Title: Arabidopsis thaliana METK3 S-adenosylmethionine synthase 3

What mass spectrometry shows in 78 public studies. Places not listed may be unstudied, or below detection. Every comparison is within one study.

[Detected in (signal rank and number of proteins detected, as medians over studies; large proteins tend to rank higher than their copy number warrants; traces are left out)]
* embryo: rank 72 of 1900 (1 study)
* mature pollen: rank 120 of 3700 (1 study)
* root: rank 160 of 4800 (7 studies, 7 to 490)
* seedling: rank 220 of 3800 (20 studies, middle half 150 to 340)
* shoot: rank 280 of 4400 (5 studies, 60 to 710)
* whole plant: rank 300 of 4600 (5 studies, 58 to 1200)
* seedling (Arabidopsis thaliana with Actinacidiphila cocklensis): rank 210 of 2400 (1 study)
* seedling (Arabidopsis thaliana with Actinacidiphila bryophytorum): rank 210 of 2400 (1 study)
* cultured cells: rank 280 of 3500 (3 studies, 230 to 930)
* cell suspension culture: rank 380 of 4800 (1 study)
* leaf epidermis: rank 340 of 3700 (1 study)
* leaf epidermis (Arabidopsis thaliana with Fusarium graminearum): rank 370 of 3600 (1 study)
* rosette: rank 430 of 2500 (5 studies, 93 to 570)
* leaf: rank 460 of 2100 (17 studies, middle half 320 to 550)
* dry seed: rank 580 of 2800 (1 study)
* seed: rank 820 of 4600 (2 studies, 700 to 940)
* leaf trichomes: rank 470 of 940 (1 study)

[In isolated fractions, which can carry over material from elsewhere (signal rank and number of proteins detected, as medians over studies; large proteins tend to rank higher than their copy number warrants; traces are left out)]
* hypocotyl, cytosol: rank 29 of 2900 (1 study)
* cell suspension culture, soluble fraction: rank 93 of 6000 (1 study)
* pollen, mitochondria: rank 63 of 880 (1 study)
* inflorescence, nuclei-enriched extract: rank 220 of 3200 (1 study)
* cotyledon, soluble fraction: rank 180 of 1800 (1 study)
* root, plasma membrane: rank 440 of 4800 (1 study)
* cultured cells, clathrin-coated vesicles: rank 530 of 3400 (1 study)
* leaf, cell wall: rank 480 of 2300 (1 study)
* leaf, membranes: rank 560 of 2600 (1 study)
* seed, monosomes: rank 1200 of 6300 (1 study)
* seed, polysomes: rank 1600 of 6400 (1 study)

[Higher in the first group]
* dry seeds of Arabidopsis thaliana | YFP-AFP2 overexpression vs dwa1 dwa2 double mutant, both in dwa1 dwa2 background | 1.6-fold (n=3)
* roots of Arabidopsis thaliana seedlings | G. diazotrophicus PAL5 volatiles (21 days) vs no volatiles | 2-fold (n=3)
* seeds of Arabidopsis thaliana Col-0 | 48 h vs 26 h after imbibition | 15-fold (n=3)
* seeds of Arabidopsis thaliana Col-0 | 72 h vs 48 h after imbibition | 1.9-fold (n=3)
* seeds of Arabidopsis thaliana accession Col-0 | imbibed (48 h) vs after-ripened seeds, monosomal fraction | 4.1-fold (n=3)
* seeds of Arabidopsis thaliana accession Col-0 | imbibed (48 h) vs freshly harvested seeds, polysomal fraction | 4.7-fold (n=3)
* whole seedlings of Arabidopsis thaliana Col-0 grown 3 days in the dark | 96 h white light vs 0 h (etiolated) | 1.8-fold (n=3)
* rof1 rof2 double mutant Arabidopsis thaliana seedlings vs wild-type Arabidopsis thaliana seedlings | rof1 rof2 double mutant vs wild type, both at 22 °C | 1.7-fold (n=3)
* Arabidopsis thaliana Col-0 plants | nitrogen starvation vs control with nitrogen | 1.7-fold (n=4)

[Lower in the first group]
* seeds of Arabidopsis thaliana accession Cvi-0 | imbibed (48 h) vs after-ripened seeds, monosomal fraction | 3.4-fold (n=3)
* seeds of Arabidopsis thaliana accession Cvi-0 vs seeds of Arabidopsis thaliana accession Col-0 | Cvi-0 vs Col-0, imbibed seeds, monosomal fraction | 6.7-fold (n=3)
* seeds of Arabidopsis thaliana accession Cvi-0 vs seeds of Arabidopsis thaliana accession Col-0 | Cvi-0 vs Col-0, imbibed seeds, polysomal fraction | 12-fold (n=3)
* Arabidopsis thaliana Col-0 plants | carbon starvation vs control with carbon | 1.7-fold (n=4)
* Arabidopsis thaliana plants | carbon starvation vs control with carbon, in atg5 knockout | 1.9-fold (n=4)
* Arabidopsis thaliana plants | carbon starvation vs control with carbon, in atg7 knockout | 1.8-fold (n=4)
* Arabidopsis thaliana plants | carbon starvation vs control with carbon, in atg8 nine-gene mutant | 1.7-fold (n=4)

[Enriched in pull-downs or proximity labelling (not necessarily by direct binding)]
* affinity purifications from Arabidopsis thaliana seedlings | PAG1 pull-down vs untagged Col-0 control, both with ATP | quantified only in PAG1 +ATP (n=3)
* anti-GFP pull-downs from 4-day-old Arabidopsis thaliana seedlings | TPLATE-SWM-GFP pull-down vs Col-0 control | 6.2-fold (n=3)
* formaldehyde-crosslinked seedlings of Arabidopsis thaliana, snRNA pull-downs with biotinylated antisense oligonucleotides | U1 snRNA pull-down vs lacZ control oligonucleotide | quantified only in U1 snRNA (n=3)
* anti-GFP pull-downs from three-week-old Arabidopsis thaliana plants | SWP73A-YFP pull-down vs YFP-only control | 2.5-fold (n=6)
* anti-GFP pull-downs from three-week-old Arabidopsis thaliana plants | SWP73B-YFP pull-down vs YFP-only control | 2.5-fold (n=6)
* anti-GFP pull-downs from 3-week-old Arabidopsis thaliana plants | AtMC3-GFP pull-down vs wild-type (no GFP) pull-down, both well-watered | 2.7-fold (n=4)